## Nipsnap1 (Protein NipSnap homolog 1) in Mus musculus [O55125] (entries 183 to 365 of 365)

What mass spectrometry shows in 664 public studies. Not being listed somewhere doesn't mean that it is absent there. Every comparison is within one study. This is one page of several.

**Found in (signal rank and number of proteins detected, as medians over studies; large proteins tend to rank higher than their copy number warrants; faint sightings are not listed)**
• Hoxb8-FL cells | no. 1700 of 2600 (1 study)
• bone marrow-derived macrophages | no. 2600 of 5600 (6 studies, 1300 to 4700)
• Hoxb8-derived neutrophils | no. 2200 of 3900 (1 study)
• activated CD4+ T cells | no. 2400 of 4600 (2 studies, 1500 to 3300)
• glomeruli | no. 3400 of 9700 (1 study)
• macrophages | no. 2600 of 5500 (2 studies, 2200 to 2900)
• alveolar type 2 cells | no. 2200 of 3700 (1 study)
• NIH-3T3 cells | no. 2500 of 4900 (7 studies, 1600 to 2800)
• MH22a cells | no. 2800 of 6300 (1 study)
• T-cell blasts | no. 2300 of 4100 (1 study)
• cytotoxic T cells | no. 2900 of 6600 (5 studies, 2400 to 3600)
• podocytes | no. 2700 of 5500 (2 studies, 1500 to 3800)
• spermatogonia | no. 2800 of 5900 (2 studies, 2700 to 2900)
• preMegE bone marrow progenitors | no. 2400 of 4200 (1 study)
• sperm | no. 2400 of 4200 (3 studies, 1100 to 2800)
• tendon | no. 2300 of 3600 (1 study)
• gonadal white adipocytes | no. 3300 of 7600 (1 study)
• fibroblasts | no. 3100 of 6400 (2 studies, 2200 to 4000)
• induced regulatory T cells | no. 2400 of 3800 (1 study)
• kidney glomerulus | no. 3600 of 8800 (1 study)
• forepaw | no. 2300 of 3500 (1 study)
• gonadal adipose tissue | no. 3200 of 6400 (1 study)
• embryonic fibroblasts | no. 3300 of 6700 (15 studies, middle half 2500 to 3900)
• Ba/F3 cells | no. 2900 of 5300 (2 studies, 2700 to 3200)
• pancreatic cancer organoids | no. 2900 of 5100 (1 study)
• spinal cord neural stem cells | no. 3000 of 5400 (1 study)
• activated splenocytes | no. 2900 of 5000 (1 study)
• preCFU-E bone marrow progenitors | no. 2700 of 4400 (1 study)
• B16-F10 cells | no. 3600 of 7400 (1 study)
• gastric epithelial cells | no. 2800 of 4400 (1 study)
• testis | no. 3400 of 6600 (6 studies, 1200 to 4900)
• anterior presomitic mesoderm | no. 3800 of 7500 (1 study)
• heart | no. 3400 of 6000 (5 studies, 720 to 4000)
• peritoneal macrophages | no. 3700 of 6800 (1 study)
• posterior presomitic mesoderm | no. 3800 of 7400 (1 study)
• somites | no. 3900 of 7500 (1 study)
• colon (Mus musculus with Citrobacter rodentium) | no. 3200 of 4700 (1 study)
• Th2 cells | no. 4000 of 7200 (2 studies, 3100 to 4900)
• N9 microglia | no. 3800 of 6300 (1 study)
• tenocytes | no. 3800 of 6200 (1 study)
• cultured microglia | no. 4000 of 7000 (1 study)
• muscle stem cells | no. 3700 of 5900 (2 studies, 2600 to 4800)
• skin fibroblasts | no. 3600 of 5400 (1 study)
• cortical astrocytes | no. 4100 of 6500 (1 study)
• MutuDC cells | no. 4100 of 6400 (1 study)
• blood myeloid cells | no. 4000 of 6000 (1 study)
• spermatocytes | no. 4400 of 7000 (1 study)
• round spermatids | no. 4900 of 7000 (1 study)

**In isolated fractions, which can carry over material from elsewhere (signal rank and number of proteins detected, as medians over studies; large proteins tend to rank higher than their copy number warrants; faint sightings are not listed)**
• liver, membranes | no. 140 of 3500 (1 study)
• liver, mitochondria | no. 98 of 1500 (8 studies, middle half 78 to 130)
• liver, nuclear extract | no. 210 of 6500 (1 study)
• liver, cytoplasm | no. 250 of 6600 (1 study)
• primary hepatocytes, insoluble fraction | no. 160 of 2200 (1 study)
• brain, mitochondria | no. 170 of 2400 (3 studies, 140 to 200)
• hippocampus, P2 membrane fraction | no. 200 of 2900 (1 study)
• hippocampus, synaptosomes | no. 250 of 3900 (6 studies, 180 to 740)
• synaptosomes | no. 200 of 2300 (2 studies, 150 to 240)
• cortical neuron soma, soma | no. 330 of 5800 (1 study)
• striatum, synaptic mitochondria | no. 140 of 1000 (1 study)
• retina, membranes | no. 300 of 4200 (1 study)
• mesothelial cells, membranes | no. 360 of 6000 (1 study)
• striatum, synaptic membranes | no. 240 of 2700 (2 studies, 140 to 330)
• kidney, mitochondria | no. 170 of 1100 (2 studies)
• inferior colliculus, synaptosome-enriched P2 fraction | no. 380 of 4700 (1 study)
• kidney, nuclear extract | no. 480 of 7200 (1 study)
• kidney tubular epithelial cells, mitochondria | no. 220 of 1400 (1 study)
• cerebral cortex, synaptoneurosomes | no. 430 of 5500 (2 studies, 210 to 650)
• stem cells, chromatin | no. 390 of 4300 (1 study)
• small intestinal epithelial cells, membranes | no. 500 of 6400 (1 study)
• cortical neuron neurites, neurites | no. 440 of 4500 (1 study)
• cerebral cortex, synaptosomes | no. 550 of 6400 (2 studies, 300 to 800)
• cerebral cortex, synaptic fraction | no. 290 of 1700 (1 study)
• frontal cortex, synaptosomes | no. 400 of 3000 (1 study)
• brain and spinal cord, myelin | no. 490 of 4400 (1 study)
• striatum, synaptosomes | no. 690 of 7800 (1 study)
• brain, extracellular vesicles | no. 390 of 2400 (2 studies, 350 to 430)
• brain, synaptoneurosomes | no. 570 of 4300 (1 study)
• brain, myelin | no. 290 of 1000 (1 study)
• prefrontal cortex, synaptic membranes | no. 500 of 3100 (1 study)
• kidney, extracted fraction | no. 450 of 2300 (1 study)
• forebrain, integral membranes | no. 460 of 1900 (1 study)
• striatum synaptosomes, synaptosomes | no. 530 of 2500 (1 study)
• brain, membranes | no. 720 of 3900 (3 studies, 220 to 720)
• primary hepatocytes, culture medium | no. 620 of 2900 (1 study)
• hippocampus, cytosol | no. 1100 of 7800 (1 study)
• brain, synaptosomes | no. 530 of 1800 (1 study)
• cerebral cortex, cytosol | no. 1100 of 8200 (1 study)
• GT1-7 cells, mitochondria | no. 860 of 3400 (1 study)
• GT1-7 cells, light organelle pellet | no. 960 of 3500 (1 study)
• embryonic stem cells, cytosol | no. 940 of 3300 (1 study)
• embryonic stem cells, nucleus | no. 1100 of 4200 (1 study)
• embryonic stem cells, nuclear extract | no. 950 of 3200 (2 studies, 760 to 1100)
• brown adipose tissue, mitochondria | no. 1100 of 4300 (1 study)
• bone marrow, membranes | no. 1600 of 8500 (1 study)
• brain microvessels, microvascular fragments | no. 2100 of 9100 (1 study)

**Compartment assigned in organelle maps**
• mitochondrion | cortical neurons, liver, E14TG2a cells, RAW264.7 cells

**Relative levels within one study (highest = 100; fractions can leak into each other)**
• liver mitochondria 100, kidney mitochondria 62, brown adipose tissue mitochondria 2, heart mitochondria 1
• liver 100, heart 71, telencephalon 57, lung 56, down to skeletal muscle 38
• liver 100, kidney 65, brain 55
• kidney 100, lung 7, thymus 6, spleen 3
• BV-2 cells 100, microglia 33, cultured microglia 21
• liver 100, kidney 62, brain 46
• kidney 100, brain 92, liver 81, large intestine 23, down to bone marrow 5
• dorsal spinal cord 100, dorsal root ganglion 68, sciatic nerve 32, paw skin 3
• fractions of 4T1 cells: blebbisomes 100, motile vesicles 71, 2800 g pellet 58, large extracellular vesicles 17, down to small extracellular vesicles 1

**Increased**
• primary B cells from mouse lymph nodes; MYCi361 vs untreated, both activated: 1.8× (n=3)
• single pre-implantation mouse embryos; FOXO inhibitor vs none, both under mTOR inhibitor for 5 days: 1.5× (n=4)
• brain of C57BL/6J mice; 4 weeks vs 1 week of age: 1.8× (n=9)
• C2C12 mouse myoblast cells; Zbed6 knockout vs wild type: 2.2×
• mouse embryonic fibroblasts and early iPSC colonies during reprogramming with Yamanaka factors; CYLD-deficient vs wild-type, day 3 of reprogramming: 1.7× (n=3)
• mouse embryonic fibroblasts and early iPSC colonies during reprogramming with Yamanaka factors; CYLD-deficient vs wild-type, day 4 of reprogramming: 1.6× (n=3)
• immortalized mouse macrophages with CRISPR MARCKS knockout; LPS (6 h) vs untreated, in MARCKS knockout cells: 2.7× (n=3)
• kidney of C57BL/6J mice; 4 weeks vs 1 week of age: 2.8× (n=10)
• liver of male C57BL/6 mice; NPLC0393 vs no NPLC0393, both with CCl4: 1.3× (n=3)
• oocyte-like cells (mini-oocytes) induced in culture from mouse embryonic stem cells vs fully grown oocytes collected from ovaries of mice; 4F mini-oocytes (day 21) vs in vivo fully grown oocytes: 1.6× (n=3)
• neocortex lysate of CD-1 mice; E15.5 vs E14: 2× (n=3)
• oocytes isolated from mouse ovaries; postnatal day 15 vs day 10: 1.9× (n=6)
• primary hepatocytes isolated from liver of adult male C57BL/6NTac mice and 2D-cultured vs liver of adult male C57BL/6NTac mice; 24 h 2D culture of primary hepatocytes vs whole liver: 2.9× (n=8)
• sorted male germ cells from mouse testis; zygotene vs leptotene spermatocytes: 2.1× (n=3)
• spleen of C57BL/6J mice; 4 weeks vs 1 week of age: 1.7× (n=10)
• subcutaneous white adipose tissue of male C57BL/6J mice; cold (5 °C) vs thermoneutral (30 °C), 3 weeks: 1.7× (n=5)
• testes of adult mice; Mov10l1 conditional knockout vs littermate control: 1.7× (n=5)

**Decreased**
• primary B cells from mouse lymph nodes, activated in culture; LPS + IL-4 stimulation vs naive: 2.4× (n=3)
• primary B cells from mouse lymph nodes; activated vs naive: 2.6× (n=3)
• CD19+ B cells sorted from lymph nodes of adult C57BL/6 mice; LPS and IL-4 (24 h) vs naive: 1.9× (n=3)
• B cells purified from lymph nodes of adult C57BL/6 mice; anti-CD40 (40 h) vs naive: 1.5× (n=3)
• B cells purified from lymph nodes of adult C57BL/6 mice; anti-IgM (40 h) vs naive: 2× (n=3)
• B cells purified from lymph nodes of adult C57BL/6 mice; anti-IgM + anti-CD40 (40 h) vs naive: 2.1× (n=3)
• membrane fraction of bone marrow cells from INR leukemic mice co-cultured with bone marrow endothelial cells; Compound 27 Elovl1 inhibitor (7 days) vs vehicle: 3.1× (n=3)
• CD8+ T cells from wild-type mice; CD3/CD28 stimulation for 48 h vs not stimulated, Foxk1 knockout: 2.7× (n=4)
• EpCAM+ colonic epithelial cells sorted from distal colon of C57BL/6 mice; wild-type C. rodentium-attached cells (6 dpi) vs uninfected: 1.9× (n=3)
• EpCAM+ colonic epithelial cells sorted from distal colon of C57BL/6 mice; CRM12 C. rodentium-attached cells (6 dpi) vs uninfected: 1.7× (n=3)
• in vitro activated cytotoxic T lymphocytes from mouse, maintained in IL-2; Usp30 knockout vs wild type, IL-2 maintained: 3.5× (n=4)
• in vitro activated cytotoxic T lymphocytes from mouse, maintained in IL-2; Usp30 knockout vs wild type, both restimulated with anti-CD3 for 4.5 h: 4.9× (n=4)
• in vitro activated cytotoxic T lymphocytes from mouse, maintained in IL-2; Usp30 knockout vs wild type, both restimulated with anti-CD3 for 4.5 h plus cycloheximide: 4.3× (n=4)
• mouse E14Tg2a embryonic stem cells; serum/LIF steady state vs 2iL ground state: 1.9× (n=3)
• mouse embryonic stem cell-derived gastruloids; 96 h vs 0 h: 1.5× (n=3)
• heart tissue of mice; heterozygous Chchd10 mutant knock-in vs wild type: 1.4× (n=4)
• intestinal epithelial cells isolated from the colon of mice; wild-type Citrobacter rodentium infection vs uninfected: 1.4× (n=2)
• kidney of adult mice; unilateral ureteral obstruction vs sham operation: 6.7× (n=5)
• kidney of mice with hepatocyte-specific Uox deletion and control mice; liver-specific Uox knockout vs control: 1.5× (n=6)
• whole lenses of postnatal day 1 C57BL/6J mice vs whole lenses of embryonic day 15.5 C57BL/6J mice; postnatal day 1 vs embryonic day 15.5, wild type: 1.4× (n=3)
• mitochondria isolated from liver of adult C3H/HeJ mice; DEN-induced tumor vs nontumor tissue of DEN-treated mice: 1.7× (n=9)
• liver of BALB/c nude mice; SEKI melanoma xenograft cachexia vs tumour-free controls, females: 1.3× (n=2)
• liver of mice; CDAHFD vs regular chow: 1.5× (n=6)
• liver of 1-year-old mice; Fbxl4 knockout vs wild type: 1.7× (n=3)
• liver of male C57BL/6 mice; CCl4 vs olive oil control: 1.4× (n=3)
• liver of LAP-tTA/tetO-MYC mice; MYC-driven hepatocellular carcinoma (MYC on) vs normal liver (MYC off): 2.4× (n=9)
• liver of adult C57BL/6 mice; NRF1 knockout vs control: 2× (n=12)
• liver of mice; advanced NASH (fibrotic) vs normal: 1.5× (n=8)
• peptidisc membrane protein library from liver of mice; high-fat diet with ethanol in drinking water vs untreated: 2.3× (n=3)
• lung of adult C57BL/6J mice; bleomycin (21 days) vs PBS, in wild type: 1.4× (n=3)
• naive CD4+ T cells purified from spleens of mice; 24 h activation with anti-CD3/CD28 vs resting, young mice: 1.5× (n=3)
• mouse NIH-3T3 fibroblasts; valinomycin vs vehicle: quantified only in DMSO control (n=3)
• oocytes isolated from mouse ovaries; postnatal day 5 vs day 2: 1.6× (n=6)
• back skin of adult mice; imiquimod with vehicle gel vs vehicle gel only: 1.7× (n=6)
• sorted male germ cells from mouse testis; early pachytene vs zygotene spermatocytes: 1.7× (n=3)
• flow-sorted splenic CD4+ T cells from Plasmodium chabaudi-infected mice at day 6 of infection; activated (CD11a-positive) vs control (CD11a-negative) CD4+ T cells, in wild-type mice: 1.9× (n=3)

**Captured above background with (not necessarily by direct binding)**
• streptavidin pull-downs of mitochondrial proximity-labeled proteins from dissociated kidney cells of healthy C57BL/6 mice; photocatalyst CAT-S labeling vs no-catalyst control: 2.7× (n=3)
• GST pull-downs from nuclear extracts of livers of adult male C57BL/6N mice; GST-Zfp697 pull-down vs GST alone: quantified only in GST-Zfp697 (n=3)
• antibody-guided proximity-labeling pull-downs from mouse RAW264.7 macrophage cells; SSBP1 antibody vs PABPC1 antibody: 2.7× (n=3)

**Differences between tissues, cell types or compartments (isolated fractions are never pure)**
• extracellular vesicles from mouse 4T1 breast cancer cells; MoVes vs small EVs: 66× higher (n=3)
• extracellular vesicles from mouse 4T1 breast cancer cells; MoVes vs large EVs: 3.4× higher (n=3)
• Mus musculus; brain capillary fraction vs whole brain lysate: 2.5× lower (n=4)
• Mus musculus; isolated brain endothelial cells vs full brain tissue: 5.7× lower (n=4)
• Mus musculus; cTECs vs mTECs: 1.8× lower (n=3)
• FACS-sorted cells from mouse embryonic stem cell-derived gastruloids; BFP-positive vs reporter-negative cells: 1.6× higher (n=3)
• Mus musculus; heart vs skeletal muscle: 1.8× higher (n=4)
• Mus musculus; kidney vs brain: 1.3× higher (n=2)
• Mus musculus nuclear extract; kidney vs liver, ZT4: 2.6× lower (n=3)
• Mus musculus nuclear extract; kidney vs liver, ZT7: 2.1× lower (n=3)
• Mus musculus nuclear extract; kidney vs liver, ZT10: 2.7× lower (n=3)
• Mus musculus mitochondria; liver vs heart: 940× higher (n=5)
• Mus musculus; liver vs kidney: 1.7× higher (n=4)
• Mus musculus; liver vs brain: 1.8× higher (n=2)
• Mus musculus; liver vs brain: 2.1× higher (n=2)
• Mus musculus; lung vs kidney: 16× lower (n=3)
• Mus musculus membranes; lung vs liver: 68× lower (n=3)
• Mus musculus nuclear extract; lung vs liver, ZT7: 14× lower (n=3)
• Mus musculus nuclear extract; lung vs liver, ZT10: 42× lower (n=3)
• Mus musculus; outer nuclear layer vs photoreceptor segments, in control mice: 2.7× lower (n=6)
• Mus musculus; epithelial cell-enriched fraction vs whole jejunum tissue: 1.5× higher (n=9)
• Mus musculus; thymus vs spleen: 1.7× higher (n=3)